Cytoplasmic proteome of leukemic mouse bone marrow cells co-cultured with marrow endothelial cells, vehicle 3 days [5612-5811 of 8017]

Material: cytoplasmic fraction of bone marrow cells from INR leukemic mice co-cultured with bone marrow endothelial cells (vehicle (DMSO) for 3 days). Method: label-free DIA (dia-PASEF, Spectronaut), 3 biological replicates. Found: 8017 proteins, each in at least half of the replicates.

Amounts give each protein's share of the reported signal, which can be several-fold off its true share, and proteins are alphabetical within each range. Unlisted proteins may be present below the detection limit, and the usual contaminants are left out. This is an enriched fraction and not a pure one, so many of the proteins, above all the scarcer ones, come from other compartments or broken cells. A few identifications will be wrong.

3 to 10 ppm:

| Gene name | Accession | Protein name | Known location |
| --- | --- | --- | --- |
| Acp2 | P24638 | Lysosomal acid phosphatase | lysosome |
| Adam15 | O88839 | Disintegrin and metalloproteinase domain-containing protein 15 | endomembrane system and cell junction |
| Aff4 | Q9ESC8 | AF4/FMR2 family member 4 | nucleus and chromosome |
| Aggf1 | Q7TN31 | Angiogenic factor with G patch and FHA domains 1 | cytoplasm and secreted |
| Airim | Q499E6 | AFG2-interacting ribosome maturation factor | nucleus and cytoplasm |
| Aldh3b1 | Q80VQ0 | Aldehyde dehydrogenase family 3 member B1 | cell membrane |
| App | P12023 | Amyloid-beta precursor protein | cell membrane and membrane |
| Arhgap11a | Q80Y19 | Rho GTPase-activating protein 11A | nucleus |
| Arhgap29 | Q8CGF1 | Rho GTPase-activating protein 29 |  |
| Arl5b | Q9D4P0 | ADP-ribosylation factor-like protein 5B |  |
| Asb3 | Q9WV72 | Ankyrin repeat and SOCS box protein 3 | cytoplasm |
| Atp2a3 | Q64518 | Sarcoplasmic/endoplasmic reticulum calcium ATPase 3 | endoplasmic reticulum and sarcoplasmic reticulum membrane |
| Atp5mk | Q78IK2 | ATP synthase F(0) complex subunit k, mitochondrial | mitochondrion |
| Atpaf1 | Q811I0 | ATP synthase mitochondrial F1 complex assembly factor 1 | mitochondrion |
| Bap1 | Q99PU7 | Ubiquitin carboxyl-terminal hydrolase BAP1 | cytoplasm and nucleus |
| Bcl9 | Q9D219 | B-cell CLL/lymphoma 9 protein | nucleus |
| Bri3bp | Q8BXV2 | BRI3-binding protein | mitochondrion |
| Bud13 | Q8R149 | BUD13 homolog | nucleus |
| Ca13 | Q9D6N1 | Carbonic anhydrase 13 |  |
| Camkmt | Q3U2J5 | Calmodulin-lysine N-methyltransferase | cytoplasm and nucleus |
| Caskin2 | Q8VHK1 | Caskin-2 | cytoplasm |
| Cbx4 | O55187 | E3 SUMO-protein ligase CBX4 | nucleus |
| Ccndbp1 | Q3TVC7 | Cyclin-D1-binding protein 1 | cytoplasm and nucleus |
| Cdc25c | P48967 | M-phase inducer phosphatase 3 | nucleus |
| Cdk18 | Q04899 | Cyclin-dependent kinase 18 |  |
| Cdt1 | Q8R4E9 | DNA replication factor Cdt1 | nucleus and chromosome |
| Ceacam1 | P31809 | Cell adhesion molecule CEACAM1 | cell membrane and lateral cell membrane |
| Cebpa | P53566 | CCAAT/enhancer-binding protein alpha | nucleus and nucleolus |
| Cenpx | Q8C4X1 | Centromere protein X | nucleus and chromosome |
| Cep131 | Q62036 | Centrosomal protein of 131 kDa | cytoplasm and cytoskeleton |
| Cep44 | Q5HZK1 | Centrosomal protein of 44 kDa | cytoplasm and cytoskeleton |
| Chml | Q9QZD5 | Rab proteins geranylgeranyltransferase component A 2 | cytoplasm and cytosol |
| Ckap2l | Q7TS74 | Cytoskeleton-associated protein 2-like | cytoplasm and cytoskeleton |
| Clec4d | Q9Z2H6 | C-type lectin domain family 4 member D | cell membrane |
| Cmtm6 | Q9CZ69 | CKLF-like MARVEL transmembrane domain-containing protein 6 | cell membrane and early endosome membrane |
| Coa3 | Q9D2R6 | Cytochrome c oxidase assembly factor 3 homolog, mitochondrial | mitochondrion |
| Ctdsp1 | P58466 | Carboxy-terminal domain RNA polymerase II polypeptide A small phosphatase 1 | nucleus |
| Cyc1 | Q9D0M3 | Cytochrome c1, heme protein, mitochondrial | mitochondrion |
| Cyp11a1 | Q9QZ82 | Cholesterol side-chain cleavage enzyme, mitochondrial | mitochondrion |
| D3Ertd751e | Q8BGN2 | UPF0462 protein C4orf33 homolog |  |
| Dap3 | Q9ER88 | Small ribosomal subunit protein mS29 | mitochondrion |
| Dapk3 | O54784 | Death-associated protein kinase 3 | nucleus and pml body |
| Ddhd1 | Q80YA3 | Phospholipase DDHD1 | cytoplasm |
| Dgcr6 | O35347 | Protein DGCR6 |  |
| Dhcr24 | Q8VCH6 | Delta(24)-sterol reductase | endoplasmic reticulum and Golgi |
| Dhcr7 | O88455 | 7-dehydrocholesterol reductase | endoplasmic reticulum |
| Dhrs13 | Q5SS80 | Dehydrogenase/reductase SDR family member 13 | secreted |
| Dhrs7b | Q99J47 | Dehydrogenase/reductase SDR family member 7B | endoplasmic reticulum |
| Dnaaf2 | Q8BPI1 | Protein kintoun | cytoplasm and dynein axonemal particle |
| Dnajc6 | Q80TZ3 | Auxilin | cytoplasmic vesicle and clathrin-coated vesicle |
| Dock4 | P59764 | Dedicator of cytokinesis protein 4 | cell membrane and cytoplasm |
| Dock7 | Q8R1A4 | Dedicator of cytokinesis protein 7 | cell projection and axon |
| Dync2i1 | Q8C761 | Cytoplasmic dynein 2 intermediate chain 1 | cell projection and cilium |
| Egln3 | Q91UZ4 | Prolyl hydroxylase EGLN3 | nucleus and cytoplasm |
| Eif4ebp2 | P70445 | Eukaryotic translation initiation factor 4E-binding protein 2 | cytoplasm and nucleus |
| Emsy | Q8BMB0 | BRCA2-interacting transcriptional repressor EMSY | nucleus |
| Eogt | Q8BYW9 | EGF domain-specific O-linked N-acetylglucosamine transferase | endoplasmic reticulum |
| Esco2 | Q8CIB9 | N-acetyltransferase ESCO2 | nucleus and chromosome |
| Etfdh | Q921G7 | Electron transfer flavoprotein-ubiquinone oxidoreductase, mitochondrial | mitochondrion |
| Faf2 | Q3TDN2 | FAS-associated factor 2 | cytoplasm and lipid droplet |
| Fam89b | Q9QUI1 | Leucine repeat adapter protein 25 | cytoplasm and cell projection |
| Fbln5 | Q9WVH9 | Fibulin-5 | secreted and extracellular space |
| Fbxl19 | Q6PB97 | F-box/LRR-repeat protein 19 |  |
| Fem1b | Q9Z2G0 | Protein fem-1 homolog B | cytoplasm and nucleus |
| Fgd5 | Q80UZ0 | FYVE, RhoGEF and PH domain-containing protein 5 | cytoplasm and cytoskeleton |
| Fndc3a | Q8BX90 | Fibronectin type-III domain-containing protein 3A | Golgi |
| Frs2 | Q8C180 | Fibroblast growth factor receptor substrate 2 | membrane |
| Fxyd5 | P97808 | FXYD domain-containing ion transport regulator 5 | cell membrane and basolateral cell membrane |
| Gadd45gip1 | Q9CR59 | Large ribosomal subunit protein mL64 | mitochondrion and nucleus |
| Gas2l1 | Q8JZP9 | GAS2-like protein 1 | cytoplasm and cytoskeleton |
| Gatad1 | Q920S3 | GATA zinc finger domain-containing protein 1 | nucleus |
| Golga1 | Q9CW79 | Golgin subfamily A member 1 | Golgi and cytoplasmic vesicle |
| Gon7 | P0C8B4 | EKC/KEOPS complex subunit GON7 | nucleus |
| Gpat3 | Q8C0N2 | Glycerol-3-phosphate acyltransferase 3 | endoplasmic reticulum |
| Hcfc2 | Q9D968 | Host cell factor 2 | cytoplasm and nucleus |
| Hlcs | Q920N2 | Biotin--protein ligase | cytoplasm and mitochondrion |
| Hscb | Q8K3A0 | Iron-sulfur cluster co-chaperone protein HscB | cytoplasm and mitochondrion |
| Iba57 | Q8CAK1 | Iron-sulfur cluster assembly factor IBA57, mitochondrial | mitochondrion |
| Ift52 | Q62559 | Intraflagellar transport protein 52 homolog | cell projection and cilium |
| Inpp5k | Q8C5L6 | Inositol polyphosphate 5-phosphatase K | endoplasmic reticulum and cytoplasm |
| Irs2 | P81122 | Insulin receptor substrate 2 | cytoplasm and cytosol |
| Isg20l2 | Q3U1G5 | Interferon-stimulated 20 kDa exonuclease-like 2 | nucleus and nucleolus |
| Jade2 | Q6ZQF7 | E3 ubiquitin-protein ligase Jade-2 |  |
| Kansl2 | Q8BQR4 | KAT8 regulatory NSL complex subunit 2 | nucleus and mitochondrion |
| Kctd1 | Q5M956 | BTB/POZ domain-containing protein KCTD1 | nucleus |
| Kctd10 | Q922M3 | BTB/POZ domain-containing adapter for CUL3-mediated RhoA degradation protein 3 | nucleus |
| Kctd9 | Q80UN1 | BTB/POZ domain-containing protein KCTD9 |  |
| Kiaa2013 | Q91X21 | Uncharacterized protein KIAA2013 | membrane |
| Klhl12 | Q8BZM0 | Kelch-like protein 12 | cytoplasmic vesicle and copii-coated vesicle |
| Klhl42 | Q8BFQ9 | Kelch-like protein 42 | cytoplasm and cytoskeleton |
| Lgalsl | Q8VED9 | Galectin-related protein |  |
| Lyrm2 | Q8R033 | LYR motif-containing protein 2 | mitochondrion |
| Matk | P41242 | Megakaryocyte-associated tyrosine-protein kinase | cytoplasm and membrane |
| Mecr | Q9DCS3 | Enoyl-[acyl-carrier-protein] reductase, mitochondrial | mitochondrion |
| Med13l | Q6JPI3 | Mediator of RNA polymerase II transcription subunit 13-like | nucleus |
| Mefv | Q9JJ26 | Pyrin | cytoplasm and cytoskeleton |
| Melk | Q61846 | Maternal embryonic leucine zipper kinase | cell membrane |
| Mff | Q6PCP5 | Mitochondrial fission factor | mitochondrion and peroxisome |
| Mgat1 | P27808 | Alpha-1,3-mannosyl-glycoprotein 2-beta-N-acetylglucosaminyltransferase | Golgi and cytoplasm |
| Mgme1 | Q9CXC3 | Mitochondrial genome maintenance exonuclease 1 | mitochondrion |
| Mipep | A6H611 | Mitochondrial intermediate peptidase | mitochondrion |
| Mon1a | Q6PDG8 | Vacuolar fusion protein MON1 homolog A |  |
| Mon1b | Q8BMQ8 | Vacuolar fusion protein MON1 homolog B |  |
| Mrpl50 | Q8VDT9 | Large ribosomal subunit protein mL50 | mitochondrion |
| Mrrf | Q9D6S7 | Ribosome-recycling factor, mitochondrial | mitochondrion |
| Mtatp8 | P03930 | ATP synthase F(0) complex subunit 8 | mitochondrion |
| Mthfr | Q9WU20 | Methylenetetrahydrofolate reductase (NADPH) |  |
| Mtnd5 | P03921 | NADH-ubiquinone oxidoreductase chain 5 | mitochondrion |
| Mylk | Q6PDN3 | Myosin light chain kinase, smooth muscle | cytoplasm and cell projection |
| N4bp3 | Q8C7U1 | NEDD4-binding protein 3 | cytoplasmic vesicle and cell projection |
| Nacc2 | Q9DCM7 | Nucleus accumbens-associated protein 2 | nucleus |
| Nceh1 | Q8BLF1 | Neutral cholesterol ester hydrolase 1 | cell membrane and microsome |
| Ncoa5 | Q91W39 | Nuclear receptor coactivator 5 | nucleus |
| Ndufa10 | Q99LC3 | NADH dehydrogenase [ubiquinone] 1 alpha subcomplex subunit 10, mitochondrial | mitochondrion |
| Ndufb10 | Q9DCS9 | NADH dehydrogenase [ubiquinone] 1 beta subcomplex subunit 10 | mitochondrion |
| Nfkbie | O54910 | NF-kappa-B inhibitor epsilon | cytoplasm |
| Noc3l | Q8VI84 | Nucleolar complex protein 3 homolog | nucleus and nucleolus |
| Nsl1 | Q8K305 | Kinetochore-associated protein NSL1 homolog | nucleus and chromosome |
| Nup210 | Q9QY81 | Nuclear pore membrane glycoprotein 210 | nucleus and nuclear pore complex |
| Orc4 | O88708 | Origin recognition complex subunit 4 | nucleus |
| Pald1 | P70261 | Paladin | cytoplasm and cytosol |
| Pdcd2l | Q8C5N5 | Programmed cell death protein 2-like |  |
| Pdcd7 | Q9WTY1 | Programmed cell death protein 7 | nucleus |
| Pdzd11 | Q9CZG9 | PDZ domain-containing protein 11 | cytoplasm and cell junction |
| Phlda3 | Q9WV95 | Pleckstrin homology-like domain family A member 3 | cytoplasm and membrane |
| Phlpp2 | Q8BXA7 | PH domain leucine-rich repeat-containing protein phosphatase 2 | cytoplasm and membrane |
| Pias2 | Q8C5D8 | E3 SUMO-protein ligase PIAS2 | nucleus and pml body |
| Pinx1 | Q9CZX5 | PIN2/TERF1-interacting telomerase inhibitor 1 | nucleus and nucleolus |
| Pip5k1c | O70161 | Phosphatidylinositol 4-phosphate 5-kinase type-1 gamma | cell membrane and endomembrane system |
| Plcd1 | Q8R3B1 | 1-phosphatidylinositol 4,5-bisphosphate phosphodiesterase delta-1 |  |
| Plscr1 | Q9JJ00 | Phospholipid scramblase 1 | cell membrane and nucleus |
| Pmm1 | O35621 | Phosphomannomutase 1 | cytoplasm |
| Poldip2 | Q91VA6 | Polymerase delta-interacting protein 2 | mitochondrion and nucleus |
| Polr3h | Q9D2C6 | DNA-directed RNA polymerase III subunit RPC8 | nucleus |
| Ppm1h | Q3UYC0 | Protein phosphatase 1H | nucleus and cytoplasm |
| Preb | Q9WUQ2 | Guanine nucleotide-exchange factor SEC12 | endoplasmic reticulum and nucleus |
| Prkch | P23298 | Protein kinase C eta type | cytoplasm |
| Prpf40b | Q80W14 | Pre-mRNA-processing factor 40 homolog B | nucleus |
| Ptcd2 | Q8R3K3 | Pentatricopeptide repeat-containing protein 2, mitochondrial | mitochondrion |
| Q9CQ90 | Q9CQ90 | Uncharacterized protein C9orf85 homolog |  |
| Q9D2X8 | Q9D2X8 | Uncharacterized protein C8orf76 homolog |  |
| Rab33b | O35963 | Ras-related protein Rab-33B | Golgi and preautophagosomal structure membrane |
| Rad54l | P70270 | DNA repair and recombination protein RAD54-like | nucleus |
| Rassf1 | Q99MK9 | Ras association domain-containing protein 1 | cytoplasm and cytoskeleton |
| Rbmx | Q9WV02 | RNA-binding motif protein, X chromosome | nucleus |
| Rbpms2 | Q8VC52 | RNA-binding protein with multiple splicing 2 | cytoplasm and nucleus |
| Reep4 | Q8K072 | Receptor expression-enhancing protein 4 | endoplasmic reticulum |
| Rexo1 | Q7TT28 | RNA exonuclease 1 homolog | nucleus |
| Rint1 | Q8BZ36 | RAD50-interacting protein 1 | cytoplasm and endoplasmic reticulum |
| Rnf8 | Q8VC56 | E3 ubiquitin-protein ligase RNF8 | nucleus and cytoplasm |
| Rsrp1 | Q3UC65 | Arginine/serine-rich protein 1 | nucleus |
| Rubcn | Q80U62 | Run domain Beclin-1-interacting and cysteine-rich domain-containing protein | late endosome and lysosome |
| S100a8 | P27005 | Protein S100-A8 | secreted and cytoplasm |
| Safb2 | Q80YR5 | Scaffold attachment factor B2 | cytoplasm and nucleus |
| Sccpdh | Q8R127 | Saccharopine dehydrogenase-like oxidoreductase |  |
| Sdhaf2 | Q8C6I2 | Succinate dehydrogenase assembly factor 2, mitochondrial | mitochondrion |
| Sec11c | Q9D8V7 | Signal peptidase complex catalytic subunit SEC11C | endoplasmic reticulum |
| Sema4c | Q64151 | Semaphorin-4C | postsynaptic density membrane and cytoplasmic vesicle |
| Sh3pxd2b | A2AAY5 | SH3 and PX domain-containing protein 2B | cytoplasm and cell projection |
| Skp2 | Q9Z0Z3 | S-phase kinase-associated protein 2 | cytoplasm and nucleus |
| Slc27a3 | O88561 | Long-chain fatty acid transport protein 3 | mitochondrion |
| Slc27a4 | Q91VE0 | Long-chain fatty acid transport protein 4 | endoplasmic reticulum |
| Sorl1 | O88307 | Sortilin-related receptor | Golgi and endosome membrane |
| Ssbp1 | Q9CYR0 | Single-stranded DNA-binding protein, mitochondrial | mitochondrion |
| St14 | P56677 | Suppressor of tumorigenicity 14 protein homolog | membrane |
| Stab1 | Q8R4Y4 | Stabilin-1 | membrane |
| Stx16 | Q8BVI5 | Syntaxin-16 | Golgi |
| Supt20h | Q7TT00 | Transcription factor SPT20 homolog |  |
| Tab3 | Q571K4 | TGF-beta-activated kinase 1 and MAP3K7-binding protein 3 |  |
| Taf1b | P97358 | TATA box-binding protein-associated factor RNA polymerase I subunit B | nucleus and nucleolus |
| Tbc1d10a | P58802 | TBC1 domain family member 10A | cell projection and microvillus |
| Tet2 | Q4JK59 | Methylcytosine dioxygenase TET2 | nucleus and chromosome |
| Thbd | P15306 | Thrombomodulin | membrane |
| Tinagl1 | Q99JR5 | Tubulointerstitial nephritis antigen-like | secreted |
| Tjp3 | Q9QXY1 | Tight junction protein ZO-3 | cell membrane and cell junction |
| Tle4 | Q62441 | Transducin-like enhancer protein 4 | nucleus |
| Tmed1 | Q3V009 | Transmembrane emp24 domain-containing protein 1 | cell membrane and endoplasmic reticulum |
| Tmem59 | Q9QY73 | Transmembrane protein 59 | late endosome membrane and lysosome |
| Tmem87a | Q8BXN9 | Transmembrane protein 87A | cell membrane and Golgi |
| Tnfaip8l1 | Q8K288 | Tumor necrosis factor alpha-induced protein 8-like protein 1 | cytoplasm |
| Tor1b | Q9ER41 | Torsin-1B | endoplasmic reticulum and nucleus |
| Trim30a | P15533 | Tripartite motif-containing protein 30A | cytoplasm and nucleus |
| Trio | Q0KL02 | Triple functional domain protein | cytoplasm and cell projection |
| Trpt1 | Q8K3A2 | tRNA 2'-phosphotransferase 1 |  |
| Tsc22d1 | P62500 | TSC22 domain family protein 1 | cytoplasm and nucleus |
| Tsr3 | Q5HZH2 | 18S rRNA aminocarboxypropyltransferase | cytoplasm |
| Ube2g2 | P60605 | Ubiquitin-conjugating enzyme E2 G2 | endoplasmic reticulum and lipid droplet |
| Uchl1 | Q9R0P9 | Ubiquitin carboxyl-terminal hydrolase isozyme L1 | cytoplasm and endoplasmic reticulum |
| Usp12 | Q9D9M2 | Ubiquitin carboxyl-terminal hydrolase 12 | nucleus and cytoplasm |
| Usp42 | B2RQC2 | Ubiquitin carboxyl-terminal hydrolase 42 |  |
| Zc3h10 | Q8R205 | Zinc finger CCCH domain-containing protein 10 | nucleus |
| Zc3h12a | Q5D1E7 | Endoribonuclease ZC3H12A | nucleus and cytoplasm |
| Zcchc7 | B1AX39 | Zinc finger CCHC domain-containing protein 7 | nucleus and nucleolus |
| Zcrb1 | Q9CZ96 | Zinc finger CCHC-type and RNA-binding motif-containing protein 1 | nucleus and nucleoplasm |
| Zdhhc13 | Q9CWU2 | Palmitoyltransferase ZDHHC13 | Golgi and cytoplasmic vesicle membrane |
| Zdhhc17 | Q80TN5 | Palmitoyltransferase ZDHHC17 | Golgi and cytoplasmic vesicle membrane |
| Znf219 | Q6IQX8 | Zinc finger protein 219 | nucleus |
| Znf277 | E9Q6D6 | Zinc finger protein 277 | nucleus and cytoplasm |
| Znf326 | O88291 | DBIRD complex subunit ZNF326 | nucleus |
| Znrf1 | Q91V17 | E3 ubiquitin-protein ligase ZNRF1 | endosome and lysosome |